## GLRX5 (Glutaredoxin-related protein 5, mitochondrial) in Homo sapiens (entries 1 to 222 of 668)

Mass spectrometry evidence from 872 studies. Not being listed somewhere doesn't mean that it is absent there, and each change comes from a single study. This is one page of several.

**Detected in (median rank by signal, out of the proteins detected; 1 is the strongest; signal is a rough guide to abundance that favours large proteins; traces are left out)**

• induced hepatocytes [no. 320 of 5900 (1 study)]
• jejunal enteroids [no. 380 of 6700 (1 study)]
• jejunal enterocytes [no. 380 of 6200 (1 study)]
• T-ALL cells [no. 710 of 7500 (1 study)]
• SK-N-BE(2)-C cells [no. 600 of 4700 (1 study)]
• jejunal mucosa [no. 710 of 6400 (1 study)]
• bone marrow reticulocytes [no. 380 of 1700 (1 study)]
• cultured adipocytes [no. 740 of 6000 (1 study)]
• PEO1 cells [no. 760 of 6300 (1 study)]
• H1299 cells [no. 780 of 5900 (2 studies, 780 to 790)]
• hepatocyte-like cells [no. 590 of 3300 (1 study)]
• teratoma [no. 610 of 3400 (1 study)]
• hepatic progenitor cells [no. 620 of 3400 (1 study)]
• SCC-25 cells [no. 620 of 3300 (1 study)]
• BeWo b30 cells [no. 710 of 4000 (1 study)]
• WaGa cells (Homo sapiens with Merkel cell polyomavirus) [no. 790 of 4200 (1 study)]
• 2-cell embryo [no. 960 of 6100 (1 study)]
• SU-DIPGXIII cells [no. 640 of 2600 (1 study)]
• motor cortex [no. 690 of 3000 (1 study)]
• pluripotent stem cells [no. 970 of 5600 (1 study)]
• lymphoma cell lines [no. 1200 of 9100 (1 study)]
• ACH-3P cells [no. 670 of 2600 (1 study)]
• right atrial appendage [no. 840 of 3900 (1 study)]
• leukemic stem/progenitor cells [no. 1200 of 7800 (1 study)]
• double-positive cells [no. 1100 of 5800 (1 study)]
• mature monocyte-derived dendritic cells [no. 870 of 3800 (1 study)]
• neurons [no. 1100 of 5800 (1 study)]
• kidney organoids [no. 860 of 3500 (1 study)]
• cardiac microtissue [no. 840 of 3300 (1 study)]
• prostate cancer cells [no. 1400 of 8400 (2 studies, 860 to 1900)]
• HSC-6 cells [no. 860 of 3200 (1 study)]
• PeTa cells [no. 940 of 3700 (1 study)]
• soleus muscle [no. 1200 of 5800 (1 study)]
• mobilized peripheral blood CD34+ cells [no. 1400 of 8300 (1 study)]
• HEK293 Flp-In cells [no. 1400 of 8400 (1 study)]
• right ventricle myocardium [no. 810 of 2600 (1 study)]
• pericytes (Homo sapiens with Severe acute respiratory syndrome coronavirus 2) [no. 1300 of 6500 (1 study)]
• H441 cells [no. 1400 of 7600 (3 studies, 1000 to 2800)]
• BEAS-2B cells [no. 860 of 2500 (1 study)]
• Ramos cells [no. 1200 of 4500 (5 studies, 990 to 1800)]
• EA.hy926 cells [no. 1500 of 7900 (2 studies, 1400 to 1600)]
• low-grade serous ovarian carcinoma cell lines [no. 1300 of 5500 (1 study)]
• SK-MEL-2 cells [no. 1400 of 6600 (1 study)]
• A2780 cells [no. 1400 of 6100 (4 studies, 1000 to 1900)]
• 143B cells [no. 1200 of 4500 (1 study)]
• pericytes (Homo sapiens with Human immunodeficiency virus 1 with Severe acute respiratory syndrome coronavirus 2) [no. 1400 of 6500 (1 study)]
• iPSC-derived cardiomyocytes [no. 1400 of 6100 (6 studies, 650 to 2900)]
• left ventricle myocardium [no. 750 of 1700 (2 studies, 380 to 1100)]
• OPM-2 cells [no. 1600 of 8100 (1 study)]
• NT2 cells [no. 1400 of 6100 (2 studies, 1200 to 1700)]
• LUHMES cells [no. 1200 of 4700 (2 studies, 780 to 1700)]
• hESC-derived organoids [no. 1500 of 7200 (1 study)]
• HCC1937 cells [no. 1200 of 4100 (1 study)]
• HepAD38 cells [no. 1200 of 4400 (1 study)]
• iPSC-derived cardiomyocyte differentiation culture [no. 1200 of 4400 (1 study)]
• MD55A3 cells [no. 1600 of 7700 (1 study)]
• HepG2 cells [no. 1500 of 6200 (19 studies, middle half 1000 to 2000)]
• type 1 skeletal muscle fibers [no. 810 of 1900 (1 study)]
• germinal vesicle oocytes [no. 1500 of 6000 (1 study)]
• H1975 cells [no. 1000 of 3000 (1 study)]
• RH36 cells [no. 1200 of 4300 (1 study)]
• iPSC-derived cardiac cells [no. 1600 of 6800 (1 study)]
• adrenal gland [no. 1500 of 5600 (2 studies, 860 to 2100)]
• left ventricle [no. 1400 of 5000 (5 studies, 640 to 3200)]
• MCF-7 cells [no. 1300 of 4700 (27 studies, middle half 950 to 2000)]
• patient-derived glioblastoma cells [no. 1300 of 4100 (1 study)]
• HL-60 cells [no. 1500 of 5500 (4 studies, 360 to 3600)]
• glioblastoma primary cells [no. 1100 of 3200 (1 study)]
• KG-1a cells [no. 1500 of 6000 (1 study)]
• A431 cells [no. 1800 of 7900 (3 studies, 1800 to 3100)]
• Huh7 xenograft tumor (Homo sapiens with Mus musculus) [no. 1300 of 4400 (1 study)]
• Calu-3 cells [no. 1700 of 7400 (2 studies, 1600 to 1900)]
• AML cells [no. 1500 of 5400 (2 studies, 1200 to 1700)]
• SK-BR-3 cells [no. 1400 of 4500 (2 studies, 1100 to 1700)]
• AMO-1 cells [no. 1300 of 3900 (2 studies, 1100 to 1400)]
• aortic endothelial cells [no. 1900 of 8600 (1 study)]
• occipital cortex [no. 1300 of 3800 (1 study)]
• pheochromocytoma cells [no. 1200 of 3600 (1 study)]
• cholangiocytes [no. 1800 of 7500 (1 study)]
• OV231 cells [no. 1800 of 7200 (1 study)]
• cardiac organoids [no. 1500 of 5200 (2 studies, 1100 to 1900)]
• HEK293 cells [no. 1600 of 6100 (39 studies, middle half 1300 to 2700)]
• placenta [no. 1100 of 2500 (1 study)]
• SK-OV-3 cells [no. 870 of 1700 (3 studies, 570 to 2300)]
• HEK293T cells [no. 1600 of 5600 (36 studies, middle half 1200 to 2700)]
• SK-N-BE(2) cells [no. 1700 of 6600 (2 studies, 1600 to 1800)]
• right atrium [no. 1500 of 5200 (2 studies, 1300 to 1700)]
• T47D cells [no. 1300 of 3800 (5 studies, 1100 to 4200)]
• hepatocyte spheroids [no. 1200 of 3200 (3 studies, 1100 to 1500)]
• SiHa cells (Homo sapiens with Human papillomavirus type 16) [no. 1300 of 3900 (1 study)]
• LP-1 cells [no. 1900 of 8100 (1 study)]
• MEG-01 cells [no. 1800 of 7300 (2 studies, 1300 to 2400)]
• A549-ACE2 cells (Homo sapiens with Severe acute respiratory syndrome-related coronavirus) [no. 1600 of 5700 (1 study)]
• heart left ventricle [no. 1400 of 4300 (4 studies, 610 to 3000)]
• monocyte-derived mature dendritic cells [no. 1400 of 3900 (1 study)]
• endometrium [no. 1400 of 4000 (1 study)]
• endothelial colony forming cells [no. 2000 of 8300 (1 study)]
• H460 cells [no. 1200 of 3000 (1 study)]
• lung adenocarcinoma cells [no. 1900 of 7100 (2 studies, 1200 to 2500)]
• left atrium [no. 1600 of 5300 (1 study)]
• NCM460 cells [no. 820 of 1300 (1 study)]
• 786-O cells [no. 900 of 1600 (1 study)]
• SW1990 cells [no. 1900 of 7000 (1 study)]
• sensorimotor cortex [no. 1300 of 3200 (1 study)]
• MDA-MB-415 cells [no. 1400 of 4000 (1 study)]
• CaOV3 cells [no. 1600 of 5000 (1 study)]
• LPS141 cells [no. 1800 of 6600 (1 study)]
• synovial fibroblasts [no. 1400 of 4100 (2 studies, 830 to 2000)]
• U-87 MG cells [no. 1900 of 7400 (3 studies, 1700 to 2400)]
• pancreatic cancer cell lines [no. 1300 of 3500 (1 study)]
• NCI-H660 cells [no. 2200 of 9500 (1 study)]
• A549 cells (Homo sapiens with Severe acute respiratory syndrome coronavirus 2) [no. 1600 of 4500 (3 studies, 1500 to 2800)]
• occipital artery [no. 1500 of 4200 (1 study)]
• skeletal muscle [no. 1200 of 2800 (8 studies, middle half 710 to 1600)]
• AGS cells [no. 1700 of 5300 (3 studies, 1600 to 2500)]
• Calu-3 cells (Homo sapiens with Severe acute respiratory syndrome coronavirus 2) [no. 2000 of 7400 (4 studies, 1500 to 3900)]
• HepaRG cells [no. 1100 of 2200 (2 studies)]
• myotubes [no. 1200 of 2500 (1 study)]
• EBC-1 cells [no. 1600 of 5000 (2 studies, 810 to 2500)]
• iPSC-derived macrophages [no. 1900 of 6400 (2 studies, 1600 to 2100)]
• N/TERT-1 keratinocytes [no. 1900 of 6900 (1 study)]
• brain endothelial cells [no. 2200 of 8500 (1 study)]
• amniotic fluid cells [no. 1200 of 2700 (1 study)]
• induced pluripotent stem cells [no. 2100 of 7700 (14 studies, middle half 1500 to 2900)]
• myospheres [no. 1200 of 2500 (1 study)]
• Jurkat cells [no. 1900 of 6300 (16 studies, middle half 1400 to 2600)]
• BT-474 cells [no. 2100 of 8000 (2 studies, 2000 to 2200)]
• K562 cells [no. 1800 of 5900 (17 studies, middle half 1000 to 3300)]
• mammary xenograft tumor (Homo sapiens with Mus musculus) [no. 2100 of 8100 (1 study)]
• left atrial appendage [no. 1100 of 2200 (1 study)]
• luminal progenitor cells [no. 1800 of 5800 (1 study)]
• sperm [no. 1400 of 3600 (4 studies, 950 to 2400)]
• HaCaT cells [no. 1800 of 5800 (5 studies, 1200 to 3800)]
• Caki-1 cells [no. 1100 of 2200 (1 study)]
• CuFi-5 cells [no. 1500 of 3700 (1 study)]
• A549-ACE2 cells (Homo sapiens with Severe acute respiratory syndrome coronavirus 2) [no. 1800 of 5400 (2 studies, 1600 to 1900)]
• cerebral organoids [no. 1900 of 6100 (7 studies, 1500 to 2100)]
• HUVEC [no. 2200 of 8500 (3 studies, 1200 to 2300)]
• A549-ACE2 cells [no. 1800 of 5400 (2 studies, 1700 to 1900)]
• MV4-11 cells [no. 1900 of 6300 (6 studies, 840 to 2600)]
• embryonic stem cells [no. 2100 of 7200 (5 studies, 1100 to 5300)]
• kidney endothelial cells [no. 2300 of 8500 (1 study)]
• monocyte-derived macrophages [no. 1900 of 5700 (7 studies, 1600 to 3200)]
• NCI-H1650 cells [no. 1400 of 3300 (1 study)]
• peripheral blood AML blasts [no. 1800 of 5500 (1 study)]
• SW480 and SW620 cells [no. 1500 of 3700 (1 study)]
• cardiac endothelial cells [no. 2300 of 8400 (1 study)]
• pancreatic stroma [no. 1100 of 2000 (1 study)]
• CD4+ T cells [no. 2200 of 7700 (3 studies, 1200 to 2200)]
• pericytes [no. 2000 of 6500 (1 study)]
• HEK293A cells [no. 1700 of 4400 (1 study)]
• VL-17A cells [no. 2000 of 6100 (1 study)]
• OMM2.5 cells [no. 1500 of 3400 (1 study)]
• iPSC-derived podocytes [no. 1500 of 3400 (1 study)]
• SIG-M5 cells [no. 1900 of 5800 (1 study)]
• MCF10A cells [no. 2000 of 6300 (5 studies, 1200 to 3400)]
• IGROV1 cells [no. 1800 of 5200 (1 study)]
• muscle-tendon tissue [no. 1400 of 3000 (1 study)]
• gastric cancer cell lines [no. 2200 of 7500 (1 study)]
• NB4 cells [no. 1800 of 4900 (2 studies)]
• HUVEC-CS cells [no. 2000 of 5900 (1 study)]
• middle temporal gyrus [no. 1500 of 3200 (1 study)]
• liver metastasis [no. 2200 of 7000 (1 study)]
• substantia nigra [no. 1800 of 5000 (2 studies, 1700 to 1900)]
• T cells [no. 1400 of 3000 (3 studies, 960 to 2000)]
• neural progenitor cells [no. 2100 of 6500 (4 studies, 980 to 3600)]
• liver [no. 1800 of 4800 (16 studies, middle half 1500 to 2400)]
• skeletal muscle fibers [no. 1300 of 2400 (4 studies, 890 to 1400)]
• NIH:OVCAR-3 cells [no. 1800 of 4900 (1 study)]
• lung endothelial cells [no. 2400 of 8500 (1 study)]
• H9 embryonic stem cells [no. 1800 of 4600 (1 study)]
• RD cells [no. 2300 of 7700 (2 studies, 1400 to 3100)]
• HAP1 cells [no. 2100 of 6700 (10 studies, middle half 1500 to 2800)]
• peripheral blood leukocytes [no. 1700 of 4100 (1 study)]
• Merkel cell carcinoma xenograft tumor (Homo sapiens with Mus musculus) [no. 2700 of 11000 (1 study)]
• RPMI-8226 cells [no. 2100 of 6200 (2 studies, 1400 to 2800)]
• liver endothelial cells [no. 2400 of 8400 (1 study)]
• SK-MEL-147 cells [no. 2400 of 8000 (1 study)]
• blood outgrowth endothelial cells [no. 2400 of 8300 (1 study)]
• MEL202 R625G-DEG cells [no. 2400 of 7900 (1 study)]
• skin organoid epidermis [no. 2200 of 7100 (1 study)]
• cortical organoids [no. 1900 of 4900 (1 study)]
• CD34+ hematopoietic stem/progenitor cells [no. 2200 of 7000 (1 study)]
• MIA PaCa-2 cells [no. 1900 of 5200 (8 studies, middle half 1300 to 2400)]
• H4 neuroglioma cells [no. 1600 of 3500 (1 study)]
• 1411H cells [no. 1200 of 2100 (1 study)]
• HD-MB03 cells [no. 1800 of 4300 (2 studies, 1200 to 2400)]
• brain microvascular endothelial cells [no. 2200 of 6500 (2 studies, 1300 to 3100)]
• differentiated neural progenitor cells [no. 2100 of 5900 (1 study)]
• PC-3 cells [no. 2300 of 7200 (6 studies, 1700 to 3600)]
• Flp-In 293 cells [no. 2400 of 7700 (1 study)]
• SU.86.86 cells [no. 2400 of 7900 (1 study)]
• OCI-AML2 cells [no. 2000 of 5200 (2 studies, 1700 to 2300)]
• BE(2)-C cells [no. 2000 of 5400 (2 studies, 1400 to 2600)]
• interventricular septum [no. 2000 of 5400 (1 study)]
• HMC3 cells [no. 2500 of 8100 (2 studies, 1100 to 3900)]
• CCRF-CEM cells [no. 1700 of 3600 (1 study)]
• induced neurons [no. 2100 of 5900 (5 studies, 1500 to 3800)]
• OVCAR-8 cells [no. 2200 of 6000 (1 study)]
• NCI-H2030 cells [no. 2100 of 5600 (2 studies, 1400 to 2800)]
• ChiPS4 cells [no. 1700 of 3900 (1 study)]
• coronary artery endothelial cells [no. 1900 of 4700 (3 studies, 1100 to 3000)]
• NCH82 cells [no. 1400 of 2600 (1 study)]
• hepatocytes [no. 1700 of 3500 (7 studies, 870 to 2300)]
• CFPAC-1 cells [no. 1300 of 2200 (2 studies, 1300 to 1400)]
• primary hepatocytes [no. 1600 of 3300 (2 studies, 940 to 2300)]
• PLB-985 cells [no. 2200 of 5900 (1 study)]
• Ishikawa cells [no. 1800 of 3900 (1 study)]
• SUIT-2 cells [no. 1300 of 2100 (1 study)]
• naive pluripotent stem cells [no. 1900 of 4300 (1 study)]
• RS4;11 cells [no. 2200 of 5800 (1 study)]
• intrahepatic cholangiocarcinoma cell lines [no. 1500 of 2700 (1 study)]
• U1 cells (Homo sapiens with Human immunodeficiency virus 1) [no. 2300 of 6400 (1 study)]
• OVCAR-3 cells [no. 2700 of 8700 (2 studies, 1600 to 3700)]
• HEK293T cells (Homo sapiens with Severe acute respiratory syndrome coronavirus 2) [no. 2100 of 5200 (1 study)]
• T2 cells [no. 2000 of 4700 (1 study)]
• dental pulp stem cells [no. 1900 of 4400 (1 study)]
• iPSC-derived neurons [no. 2400 of 6800 (6 studies, 1000 to 4300)]
• hTERT RPE-1 cells [no. 2300 of 6100 (2 studies, 2200 to 2300)]
• IMR-32 cells [no. 1600 of 3200 (1 study)]
• heart [no. 1500 of 2800 (3 studies, 680 to 1600)]
• KARPAS-45 cells [no. 1700 of 3400 (1 study)]